# GLYMA_10G244100, 1,2-dihydroxy-3-keto-5-methylthiopentene dioxygenase, Glycine max

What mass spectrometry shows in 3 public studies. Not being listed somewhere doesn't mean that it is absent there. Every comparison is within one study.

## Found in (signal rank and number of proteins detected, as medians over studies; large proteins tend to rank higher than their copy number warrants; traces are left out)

tofu	#700 of 1300 (1 study)
root	#3200 of 5500 (1 study)
leaf	#4300 of 7200 (1 study)